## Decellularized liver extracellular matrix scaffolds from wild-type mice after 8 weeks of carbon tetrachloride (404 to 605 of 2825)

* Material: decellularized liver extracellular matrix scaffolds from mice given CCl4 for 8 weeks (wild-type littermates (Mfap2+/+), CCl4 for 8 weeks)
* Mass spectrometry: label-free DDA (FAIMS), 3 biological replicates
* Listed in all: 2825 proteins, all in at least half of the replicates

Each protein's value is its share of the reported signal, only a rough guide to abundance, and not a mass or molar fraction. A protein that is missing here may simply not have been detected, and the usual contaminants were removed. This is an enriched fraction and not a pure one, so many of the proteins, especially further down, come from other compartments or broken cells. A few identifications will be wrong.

| Rank | Gene name | Name | Abundance (%) | Found in | Known location |
| --- | --- | --- | --- | --- | --- |
| 404 | Wnk1 | Serine/threonine-protein kinase WNK1 | 0.03 | 3/3 | cytoplasm and nucleus |
| 405 | Srp72 | Signal recognition particle subunit SRP72 | 0.03 | 3/3 |  |
| 406 | C4b | Complement C4-B | 0.03 | 3/3 | secreted and cell surface |
| 407 | Ptpn6 | Tyrosine-protein phosphatase non-receptor type 6 | 0.03 | 3/3 | cytoplasm and nucleus |
| 408 | Postn | Periostin | 0.03 | 3/3 | Golgi and secreted |
| 409 | Gckr | Glucokinase regulatory protein | 0.03 | 3/3 | cytoplasm and nucleus |
| 410 | Fetub | Fetuin-B | 0.03 | 3/3 | secreted |
| 411 | Tardbp | TAR DNA-binding protein 43 | 0.03 | 3/3 |  |
| 412 | Efl1 | Elongation factor-like GTPase 1 | 0.03 | 3/3 |  |
| 413 | Cyp4a14 | Cytochrome P450 4A14 | 0.029 | 3/3 | endoplasmic reticulum and microsome membrane |
| 414 | Chdh | Choline dehydrogenase, mitochondrial | 0.029 | 3/3 | mitochondrion |
| 415 | Cyp2d10 | Cytochrome P450 2D10 | 0.029 | 3/3 | endoplasmic reticulum and microsome membrane |
| 416 | Sephs2 | Selenide, water dikinase 2 | 0.029 | 3/3 |  |
| 417 | Ahsg | Alpha-2-HS-glycoprotein | 0.028 | 3/3 |  |
| 418 | Ppp1ca | Serine/threonine-protein phosphatase PP1-alpha catalytic subunit | 0.028 | 3/3 | cytoplasm and nucleus |
| 419 | Pfkfb1 | 6-phosphofructo-2-kinase/fructose-2,6-bisphosphatase 1 | 0.028 | 3/3 |  |
| 420 | Rbp4 | Retinol-binding protein 4 | 0.028 | 3/3 | secreted |
| 421 | Csde1 | Cold shock domain-containing protein E1 | 0.028 | 3/3 | cytoplasm and stress granule |
| 422 | Hnrnpab | Heterogeneous nuclear ribonucleoprotein A/B | 0.028 | 3/3 |  |
| 423 | Vwf | von Willebrand factor | 0.028 | 3/3 | secreted and extracellular space |
| 424 | Cth | Cystathionine gamma-lyase | 0.028 | 3/3 | cytoplasm |
| 425 | Otub1 | Ubiquitinyl hydrolase 1 | 0.028 | 3/3 |  |
| 426 | Mmp12 | Macrophage metalloelastase | 0.028 | 3/3 | secreted and extracellular space |
| 427 | Cyp2d26 | Cytochrome P450 | 0.027 | 3/3 |  |
| 428 | G6pdx | Glucose-6-phosphate 1-dehydrogenase X | 0.027 | 3/3 | cytoplasm and cytosol |
| 429 | Csnk1a1 | Casein kinase I isoform alpha | 0.027 | 3/3 |  |
| 430 | Tjp1 | Tight junction protein 1 | 0.027 | 3/3 | cell membrane and cell junction |
| 431 | Hsd17b10 | 3-hydroxyacyl-CoA dehydrogenase type-2 | 0.027 | 3/3 |  |
| 432 | Ngp | Neutrophilic granule protein | 0.027 | 3/3 | secreted and cytoplasmic granule |
| 433 | Abcb11 | Bile salt export pump | 0.027 | 3/3 |  |
| 434 | Mocs3 | Adenylyltransferase and sulfurtransferase MOCS3 | 0.027 | 3/3 | cytoplasm and cytosol |
| 435 | Rpl27a | Large ribosomal subunit protein uL15 | 0.027 | 3/3 | cytoplasm |
| 436 | Aldh1l1 | Cytosolic 10-formyltetrahydrofolate dehydrogenase | 0.027 | 3/3 | cytoplasm and cytosol |
| 437 | Hpd | 4-hydroxyphenylpyruvate dioxygenase | 0.027 | 3/3 | cytoplasm and endoplasmic reticulum |
| 438 | Cfb | Complement factor B | 0.027 | 3/3 | secreted and cell surface |
| 439 | Gnai2 | Guanine nucleotide-binding protein G(i) subunit alpha-2 | 0.027 | 3/3 | cytoplasm and cytoskeleton |
| 440 | Actn4 | Alpha-actinin-4 | 0.027 | 3/3 |  |
| 441 | Gna11 | Guanine nucleotide-binding protein subunit alpha-11 | 0.026 | 3/3 | cell membrane and cytoplasm |
| 442 | Rpl35a | Large ribosomal subunit protein eL33 | 0.026 | 3/3 | cytoplasm |
| 443 | Tial1 | Nucleolysin TIAR | 0.026 | 3/3 |  |
| 444 | Acadl | Long-chain specific acyl-CoA dehydrogenase, mitochondrial | 0.026 | 3/3 |  |
| 445 | Fkbp5 | Peptidyl-prolyl cis-trans isomerase FKBP5 | 0.026 | 3/3 | cytoplasm and nucleus |
| 446 | Rpl6 | Large ribosomal subunit protein eL6 | 0.026 | 3/3 | cytoplasm and cytosol |
| 447 | Arfgap2 | ADP-ribosylation factor GTPase-activating protein 2 | 0.026 | 3/3 | cytoplasm and Golgi |
| 448 | Copb2 | Coatomer subunit beta' | 0.026 | 3/3 | cytoplasm and cytosol |
| 449 | Ddx46 | Probable ATP-dependent RNA helicase DDX46 | 0.026 | 3/3 | nucleus and cajal body |
| 450 | Pkm | Pyruvate kinase PKM | 0.025 | 3/3 | cytoplasm and nucleus |
| 451 | Atxn2l | Ataxin-2-like protein | 0.025 | 3/3 | membrane and cytoplasm |
| 452 | Rps12 | 40S ribosomal protein S12 | 0.025 | 3/3 |  |
| 453 | Smarca5 | SWI/SNF-related matrix-associated actin-dependent regulator of chromatin subfamily A member 5 | 0.025 | 3/3 | nucleus and chromosome |
| 454 | Agl | Glycogen debrancher | 0.025 | 3/3 |  |
| 455 | Rps6ka3 | Non-specific serine/threonine protein kinase | 0.025 | 3/3 |  |
| 456 | Lpl | Lipoprotein lipase | 0.025 | 3/3 | cell membrane and secreted |
| 457 | Loxl1 | Lysyl oxidase homolog | 0.025 | 3/3 |  |
| 458 | Gsn | Gelsolin | 0.025 | 3/3 | cytoplasm and cytoskeleton |
| 459 | Tns3 | Tensin-3 | 0.025 | 3/3 | cell junction and focal adhesion |
| 460 | Dhx9 | DEAH box protein 9 | 0.025 | 3/3 |  |
| 461 | Ephx2 | Bifunctional epoxide hydrolase 2 | 0.024 | 3/3 | cytoplasm and peroxisome |
| 462 | Hdgf | Hepatoma-derived growth factor | 0.024 | 3/3 | nucleus and cytoplasm |
| 463 | Fgl1 | Fibrinogen-like protein 1 | 0.024 | 3/3 | secreted |
| 464 | Ptpn2 | Tyrosine-protein phosphatase non-receptor type 2 | 0.024 | 2/3 | endoplasmic reticulum and nucleus |
| 465 | Usp9x | Ubiquitinyl hydrolase 1 | 0.024 | 3/3 |  |
| 466 | Bag6 | BCL2-associated athanogene 6 | 0.024 | 3/3 |  |
| 467 | Srxn1 | Sulfiredoxin-1 | 0.024 | 3/3 | cytoplasm |
| 468 | Inmt | Indolethylamine N-methyltransferase | 0.024 | 3/3 | cytoplasm |
| 469 | Pgrmc1 | Membrane-associated progesterone receptor component 1 | 0.024 | 3/3 | microsome membrane and endoplasmic reticulum |
| 470 | Rps14 | Small ribosomal subunit protein uS11 | 0.024 | 3/3 | cytoplasm and nucleus |
| 471 | Pdia6 | Protein disulfide-isomerase A6 | 0.024 | 3/3 |  |
| 472 | Dnaja1 | DnaJ homolog subfamily A member 1 | 0.024 | 3/3 | membrane and cytoplasm |
| 473 | Myo1c | Unconventional myosin-Ic | 0.024 | 3/3 | cytoplasm and nucleus |
| 474 | Itch | E3 ubiquitin-protein ligase Itchy | 0.024 | 3/3 | cell membrane and cytoplasm |
| 475 | Cct5 | T-complex protein 1 subunit epsilon | 0.024 | 3/3 | cytoplasm and cytoskeleton |
| 476 | Cfhr4 | Complement factor H-related 4 | 0.024 | 3/3 |  |
| 477 | Parva | Alpha-parvin | 0.023 | 3/3 | cell junction and focal adhesion |
| 478 | Serpina1d | Alpha-1-antitrypsin 1-4 | 0.023 | 3/3 | secreted |
| 479 | Eef1g | Elongation factor 1-gamma | 0.023 | 3/3 |  |
| 480 | Aifm1 | Apoptosis-inducing factor 1, mitochondrial | 0.023 | 3/3 |  |
| 481 | Caprin1 | Caprin-1 | 0.023 | 3/3 | cytoplasm and cytoplasmic ribonucleoprotein granule |
| 482 | Snx17 | Sorting nexin-17 | 0.023 | 3/3 | cytoplasm and early endosome |
| 483 | Naca | Nascent polypeptide-associated complex subunit alpha, muscle-specific form | 0.023 | 3/3 | cytoplasm and nucleus |
| 484 | Comt | Catechol O-methyltransferase | 0.023 | 3/3 | cytoplasm and cell membrane |
| 485 | Aass | Alpha-aminoadipic semialdehyde synthase, mitochondrial | 0.023 | 3/3 | mitochondrion |
| 486 | Hrg | Histidine-rich glycoprotein | 0.023 | 3/3 |  |
| 487 | Pdhb | Pyruvate dehydrogenase E1 component subunit beta, mitochondrial | 0.022 | 3/3 | mitochondrion |
| 488 | Alyref | THO complex subunit 4 | 0.022 | 3/3 | nucleus and cytoplasm |
| 489 | Vta1 | Vacuolar protein sorting-associated protein VTA1 homolog | 0.022 | 3/3 | cytoplasm and endosome membrane |
| 490 | Cttn | Src substrate cortactin | 0.022 | 3/3 | cytoplasm and cytoskeleton |
| 491 | Cmpk1 | UMP-CMP kinase | 0.022 | 3/3 | nucleus and cytoplasm |
| 492 | Ifih1 | Interferon-induced helicase C domain-containing protein 1 | 0.022 | 3/3 | cytoplasm and nucleus |
| 493 | Pex5 | Peroxisomal targeting signal 1 receptor | 0.022 | 3/3 |  |
| 494 | Mapre3 | Microtubule-associated protein RP/EB family member 3 | 0.022 | 3/3 | cytoplasm and cytoskeleton |
| 495 | Hspb8 | Heat shock protein beta-8 | 0.022 | 3/3 | cytoplasm and nucleus |
| 496 | Arf3 | ADP-ribosylation factor 3 | 0.022 | 3/3 | Golgi and cytoplasm |
| 497 | Glg1 | Golgi apparatus protein 1 | 0.022 | 3/3 |  |
| 498 | Uba1 | Ubiquitin-like modifier-activating enzyme 1 | 0.022 | 3/3 | cytoplasm and mitochondrion |
| 499 | Col5a1 | Collagen alpha-1(V) chain | 0.022 | 3/3 | secreted and extracellular space |
| 500 | Erp44 | Endoplasmic reticulum resident protein 44 | 0.022 | 3/3 | endoplasmic reticulum |
| 501 | Aldoa | Fructose-bisphosphate aldolase | 0.022 | 3/3 |  |
| 502 | Eif4e | Eukaryotic translation initiation factor 4E | 0.021 | 3/3 |  |
| 503 | Carhsp1 | Calcium-regulated heat stable protein 1 | 0.021 | 3/3 | cytoplasm and p-body |
| 504 | Septin7 | Septin | 0.021 | 3/3 |  |
| 505 | Purb | Transcriptional regulator protein Pur-beta | 0.021 | 3/3 | nucleus |
| 506 | Itsn1 | Intersectin-1 | 0.021 | 3/3 |  |
| 507 | Pipox | Peroxisomal sarcosine oxidase | 0.021 | 3/3 | peroxisome |
| 508 | Snw1 | SNW domain-containing protein 1 | 0.021 | 3/3 |  |
| 509 | Gvin1 | Interferon-induced very large GTPase 1 | 0.021 | 3/3 |  |
| 510 | Abhd14b | Protein ABHD14B | 0.021 | 3/3 |  |
| 511 | Eif5a | Eukaryotic translation initiation factor 5A | 0.021 | 3/3 |  |
| 512 | Anxa7 | Annexin A7 | 0.021 | 3/3 |  |
| 513 | Mat2b | Methionine adenosyltransferase 2 subunit beta | 0.021 | 3/3 |  |
| 514 | Twf1 | Twinfilin-1 | 0.021 | 3/3 | cytoplasm and cytoskeleton |
| 515 | Prdx6 | Peroxiredoxin-6 | 0.02 | 3/3 |  |
| 516 | Glyctk | Glycerate kinase | 0.02 | 3/3 |  |
| 517 | Arcn1 | Coatomer subunit delta | 0.02 | 3/3 | cytoplasm and Golgi |
| 518 | Rpl24 | Large ribosomal subunit protein eL24 | 0.02 | 3/3 | cytoplasm |
| 519 | Pfn1 | Profilin-1 | 0.02 | 3/3 | cytoplasm and cytoskeleton |
| 520 | Srp54 | Signal recognition particle subunit SRP54 | 0.02 | 3/3 | nucleus and cytoplasm |
| 521 | Pdha1 | Pyruvate dehydrogenase E1 component subunit alpha, somatic form, mitochondrial | 0.02 | 3/3 | mitochondrion |
| 522 | Hnrnpul1 | Heterogeneous nuclear ribonucleoprotein U-like protein 1 | 0.02 | 3/3 | nucleus |
| 523 | Actr3 | Actin-related protein 3 | 0.02 | 3/3 | cytoplasm and cytoskeleton |
| 524 | Kif13b | Kinesin family member 13B | 0.02 | 3/3 |  |
| 525 | Msra | Mitochondrial peptide methionine sulfoxide reductase | 0.02 | 3/3 | mitochondrion and cytoplasm |
| 526 | Zhx2 | Zinc fingers and homeoboxes protein 2 | 0.02 | 3/3 | nucleus |
| 527 | Ces1d | Carboxylesterase 1D | 0.02 | 3/3 | endoplasmic reticulum and cytoplasm |
| 528 | Serping1 | Plasma protease C1 inhibitor | 0.02 | 3/3 | secreted |
| 529 | Fbln1 | Fibulin-1 | 0.02 | 3/3 | secreted and extracellular space |
| 530 | C1qbp | Complement component 1 Q subcomponent-binding protein, mitochondrial | 0.02 | 3/3 |  |
| 531 | Oxsr1 | Serine/threonine-protein kinase OSR1 | 0.02 | 3/3 | cytoplasm |
| 532 | Cand1 | Cullin-associated NEDD8-dissociated protein 1 | 0.019 | 3/3 | cytoplasm and nucleus |
| 533 | Gck | Hexokinase-4 | 0.019 | 3/3 | cytoplasm and nucleus |
| 534 | Hcls1 | Hematopoietic lineage cell-specific protein | 0.019 | 3/3 | mitochondrion |
| 535 | Rab5c | Ras-related protein Rab-5C | 0.019 | 3/3 | cell membrane and early endosome membrane |
| 536 | Ifi204 | Interferon-activable protein 204 | 0.019 | 3/3 | nucleus and nucleolus |
| 537 | Coa7 | Cytochrome c oxidase assembly factor 7 | 0.019 | 3/3 | mitochondrion |
| 538 | Rnf213 | E3 ubiquitin-protein ligase RNF213 | 0.019 | 3/3 |  |
| 539 | Ddx1 | ATP-dependent RNA helicase DDX1 | 0.019 | 3/3 | nucleus and cytoplasm |
| 540 | Ltbp4 | Latent-transforming growth factor beta-binding protein 4 | 0.019 | 3/3 |  |
| 541 | Ahcyl1 | S-adenosylhomocysteine hydrolase-like protein 1 | 0.019 | 3/3 | endoplasmic reticulum and cytoplasm |
| 542 | Trim25 | E3 ubiquitin/ISG15 ligase TRIM25 | 0.019 | 3/3 |  |
| 543 | Gpt | Alanine aminotransferase 1 | 0.019 | 3/3 | cytoplasm |
| 544 | Col6a5 | Collagen alpha-5(VI) chain | 0.019 | 3/3 |  |
| 545 | Dhrs1 | Dehydrogenase/reductase SDR family member 1 | 0.019 | 3/3 | endoplasmic reticulum |
| 546 | Gys2 | Glycogen [starch] synthase, liver | 0.019 | 3/3 |  |
| 547 | Ostf1 | Osteoclast-stimulating factor 1 | 0.019 | 3/3 |  |
| 548 | Klc4 | Kinesin light chain 4 | 0.019 | 3/3 | cytoplasm and cytoskeleton |
| 549 | Rpl26 | 60S ribosomal protein L26 | 0.019 | 3/3 |  |
| 550 | Anxa6 | Annexin A6 | 0.019 | 3/3 | cytoplasm and melanosome |
| 551 | Rps6ka1 | Ribosomal protein S6 kinase | 0.019 | 3/3 |  |
| 552 | Snrpd3 | Small nuclear ribonucleoprotein Sm D3 | 0.019 | 3/3 | cytoplasm and cytosol |
| 553 | Rpl13 | Large ribosomal subunit protein eL13 | 0.019 | 3/3 | cytoplasm |
| 554 | Abce1 | ATP-binding cassette sub-family E member 1 | 0.019 | 3/3 | cytoplasm and mitochondrion |
| 555 | Acsl5 | Long-chain-fatty-acid--CoA ligase 5 | 0.018 | 3/3 | mitochondrion and endoplasmic reticulum |
| 556 | Ftcd | Formimidoyltransferase-cyclodeaminase | 0.018 | 3/3 | cytoplasm and cytoskeleton |
| 557 | Aco2 | Aconitate hydratase, mitochondrial | 0.018 | 3/3 | mitochondrion |
| 558 | 1700009N14Rik | GTP-binding nuclear protein Ran | 0.018 | 3/3 |  |
| 559 | Taok1 | Serine/threonine-protein kinase TAO1 | 0.018 | 3/3 | cytoplasm |
| 560 | Zyx | Zyxin | 0.018 | 3/3 | cytoplasm and cytoskeleton |
| 561 | Coro1b | Coronin-1B | 0.018 | 3/3 | cytoplasm and cytoskeleton |
| 562 | Yap1 | Transcriptional coactivator YAP1 | 0.018 | 3/3 | cytoplasm and nucleus |
| 563 | Rigi | Antiviral innate immune response receptor RIG-I | 0.018 | 3/3 | cytoplasm and cell projection |
| 564 | Ears2 | Nondiscriminating glutamyl-tRNA synthetase EARS2, mitochondrial | 0.018 | 3/3 | mitochondrion |
| 565 | Hgs | Hepatocyte growth factor-regulated tyrosine kinase substrate | 0.018 | 3/3 | cytoplasm and early endosome membrane |
| 566 | Irf5 | Interferon regulatory factor 5 | 0.018 | 3/3 |  |
| 567 | Prdx2 | Peroxiredoxin-2 | 0.018 | 3/3 | cytoplasm |
| 568 | Ldhd | Probable D-lactate dehydrogenase, mitochondrial | 0.018 | 3/3 | mitochondrion |
| 569 | Npm1 | Nucleophosmin | 0.018 | 3/3 | nucleus and nucleolus |
| 570 | Atp11c | Phospholipid-transporting ATPase | 0.018 | 3/3 |  |
| 571 | S100a10 | Protein S100-A10 | 0.018 | 3/3 |  |
| 572 | Gcn1 | Stalled ribosome sensor GCN1 | 0.018 | 3/3 | cytoplasm |
| 573 | Lrpprc | Leucine-rich PPR motif-containing protein, mitochondrial | 0.018 | 3/3 | mitochondrion and nucleus |
| 574 | Ewsr1 | RNA-binding protein EWS | 0.018 | 3/3 |  |
| 575 | Rars1 | Arginine--tRNA ligase, cytoplasmic | 0.018 | 3/3 | cytoplasm and cytosol |
| 576 | Srp68 | Signal recognition particle subunit SRP68 | 0.018 | 3/3 | cytoplasm and nucleus |
| 577 | Khdrbs1 | KH domain-containing, RNA-binding, signal transduction-associated protein 1 | 0.018 | 3/3 | nucleus and cytoplasm |
| 578 | Eprs1 | Bifunctional glutamate/proline--tRNA ligase | 0.018 | 3/3 | cytoplasm and cytosol |
| 579 | Gsdmd | Gasdermin-D | 0.018 | 3/3 | cytoplasm and cytosol |
| 580 | Bag3 | BAG family molecular chaperone regulator 3 | 0.017 | 3/3 | nucleus and cytoplasm |
| 581 | Fbln2 | Fibulin-2 | 0.017 | 3/3 | secreted and extracellular space |
| 582 | Fubp3 | Far upstream element (FUSE)-binding protein 3 | 0.017 | 3/3 |  |
| 583 | Ahsa1 | Activator of 90 kDa heat shock protein ATPase homolog 1 | 0.017 | 3/3 | cytoplasm and cytosol |
| 584 | Ap2a2 | AP-2 complex subunit alpha-2 | 0.017 | 3/3 | cell membrane and membrane |
| 585 | Smap2 | Stromal membrane-associated protein 2 | 0.017 | 3/3 | cytoplasm |
| 586 | Bgn | Biglycan | 0.017 | 3/3 | secreted and extracellular space |
| 587 | Sec13 | Protein SEC13 homolog | 0.017 | 3/3 | cytoplasmic vesicle and copii-coated vesicle membrane |
| 588 | Fbl | rRNA 2'-O-methyltransferase fibrillarin | 0.017 | 3/3 | nucleus and nucleolus |
| 589 | Decr2 | Peroxisomal 2,4-dienoyl-CoA reductase [(3E)-enoyl-CoA-producing] | 0.017 | 3/3 | peroxisome |
| 590 | Kpna1 | Importin subunit alpha-5 | 0.017 | 3/3 | cytoplasm and nucleus |
| 591 | Emilin2 | EMILIN-2 | 0.017 | 3/3 |  |
| 592 | Slc27a5 | Long-chain fatty acid transport protein 5 | 0.017 | 3/3 | endoplasmic reticulum and microsome |
| 593 | Arpc1a | Actin-related protein 2/3 complex subunit 1A | 0.017 | 3/3 | cytoplasm and cytoskeleton |
| 594 | Sh3gl1 | Endophilin-A2 | 0.017 | 3/3 | cytoplasm and early endosome membrane |
| 595 | Rbpms | RNA-binding protein with multiple-splicing | 0.017 | 3/3 |  |
| 596 | Acadvl | Very long-chain specific acyl-CoA dehydrogenase, mitochondrial | 0.017 | 2/3 | mitochondrion |
| 597 | Mylk | Myosin light chain kinase, smooth muscle | 0.017 | 3/3 |  |
| 598 | Copg1 | Coatomer subunit gamma-1 | 0.017 | 3/3 | cytoplasm and cytosol |
| 599 | Hspa4 | Heat shock 70 kDa protein 4 | 0.017 | 3/3 |  |
| 600 | Farp1 | FERM, ARHGEF and pleckstrin domain-containing protein 1 | 0.017 | 3/3 | cell membrane and synapse |
| 601 | Ap3d1 | AP-3 complex subunit delta-1 | 0.017 | 3/3 | cytoplasm and Golgi |
| 602 | Ubxn1 | UBX domain-containing protein 1 | 0.017 | 3/3 |  |
| 603 | Dhx58 | ATP-dependent RNA helicase DHX58 | 0.017 | 3/3 | cytoplasm |
| 604 | Mogs | Mannosyl-oligosaccharide glucosidase | 0.017 | 3/3 | endoplasmic reticulum |
| 605 | Krt19 | Keratin, type I cytoskeletal 19 | 0.016 | 3/3 |  |